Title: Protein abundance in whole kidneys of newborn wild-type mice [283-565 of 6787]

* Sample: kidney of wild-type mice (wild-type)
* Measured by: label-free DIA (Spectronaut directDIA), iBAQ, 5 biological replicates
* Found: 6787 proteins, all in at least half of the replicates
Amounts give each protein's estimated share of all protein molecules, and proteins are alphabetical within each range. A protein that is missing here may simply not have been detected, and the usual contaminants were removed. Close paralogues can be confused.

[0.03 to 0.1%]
* Aadat
* Acaa1a
* Acat1
* Aco1
* Acot1
* Acsm2
* Acta1
* Actr1b
* Actr3
* Adh5
* Akap12
* Akr1a1
* Akr1b1
* Alad
* Alb
* Aldh2
* Aldh4a1
* Aldh6a1
* Aldh7a1
* Aldh9a1
* Aldoa
* Alyref
* Ambp
* Anp32b
* Anp32e
* Anxa3
* Anxa4
* Anxa6
* Ap2s1
* Api5
* Apoe
* Aqp1
* Arl1
* Arl8a
* Arpc2
* Arpc4
* Arpc5
* Asl
* Atic
* Atp5mk
* Atp6v1e1
* Banf1
* Bola2
* Cald1
* Calu
* Capns1
* Caprin1
* Cat
* Cct3
* Cct4
* Cct5
* Cdc37
* Cdk4
* Cisd1
* Ckap4
* Clic4
* Clns1a
* Cmpk1
* Cndp2
* Cnn2
* Cnn3
* Cox7a2
* Ctsb
* Ctsd
* Cyb5r3
* Cyc1
* Dars1
* Dbi
* Ddost
* Ddx1
* Ddx3x
* Ddx3y
* Dhx15
* Dld
* Dlst
* Dnaja1
* Dnajb11
* Dpysl2
* Echs1
* Eef1a2
* Eif3b
* Eif3e
* Eif3h
* Eif4a1
* Eif4a2
* Eif6
* Elavl1
* Elob
* Enpep
* Erp29
* Etfa
* Ezr
* Fga
* Fxr1
* Fxyd2
* G3bp2
* Galk1
* Ganab
* Gatd3
* Ggt1
* Glipr2
* Glrx3
* Gm20431
* Got1
* Gpd1
* Gpx1
* Grhpr
* Gsto1
* Gstp1
* Gstz1
* H1-2
* H2bu2
* Hbb-y
* Hdgf
* Hebp1
* Hibadh
* Hmga1
* Hnrnpc
* Hnrnpd
* Hnrnph2
* Hnrnpm
* Hsd3b4
* Hyou1
* Immt
* Itgb1
* Jpt2
* Kpnb1
* Krt19
* Krt7
* Lgals1
* Lman2
* Lmna
* Lrp2
* Lrrc59
* Lsm6
* Lsm7
* Magoh
* Mapre1
* Marcks
* Mesd
* Mrps23
* Mtap
* Mtco2
* Mtdh
* Mthfd1
* Myh11
* Napsa
* Nasp
* Ndrg1
* Ndufa10
* Ndufa13
* Ndufa5
* Ndufa8
* Ndufb3
* Ndufb8
* Ndufs2
* Nedd8
* Nono
* Nsfl1c
* Nt5c
* Nutf2
* Oat
* Ogdh
* Pa2g4
* Pah
* Pbx1
* Pcna
* Pdap1
* Pfdn2
* Pgls
* Pgrmc1
* Phf5a
* Podxl
* Ppil1
* Ppp1cc
* Ppp2r1a
* Prdx6
* Prmt1
* Psma3
* Psma4
* Psma5
* Psmb2
* Psmb3
* Psmb4
* Psmb7
* Psmd3
* Q91V76 (Ester hydrolase C11orf54 homolog)
* Rab1a
* Rac1
* Rad23b
* Raly
* Rbm14
* Rcn2
* Rcn3
* Rdh14
* Ren1
* Rpl15
* Rpl21
* Rpl28
* Rpl32
* Rpl35
* Rpl8
* Rplp0
* Rpn2
* Rps10
* Rps19
* Rps4x
* Rsu1
* Rtcb
* Rtn4
* RTRAF
* S100a1
* Selenbp1
* Serbp1
* Serpina1e
* Sfxn1
* Sh3bgrl3
* Slc25a11
* Snd1
* Snrnp70
* Snx3
* Spag7
* Sptbn1
* Sri
* Ssb
* Sumo3
* Surf4
* Tagln
* Tagln2
* Tcea1
* Tcp1
* Tkfc
* Tln1
* Tmod3
* Tmpo
* Tmsb10
* Tmsb4x
* Top1
* Tpi1
* Tpp1
* Trmt112
* Tst
* Tubb2a
* Tufm
* Txndc17
* Uba1
* Uba2
* Ube2k
* Ugt1a2
* Usp5
* Vdac3
* Ybx1
* Ybx2

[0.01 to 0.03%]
* Ak2
* Csad
* Cse1l
* Dhrs1
* Dpp4
* Dync1h1
* Eif2s3x
* Fgb
* Gnai2
* Gtf2i
* H1f10
* H2ac21
* Hmgcs1
* Hnrnpr
* Lin7c
* Nop56
* Nucb1
* Ogn
* Pdcd6
* Pgm1
* Ppic
* Ppp1ca
* Psmd6
* Rbbp4
* Rbm25
* Rbm3
* Sf3b2
* Shmt2
* Snrpa1
* Ugdh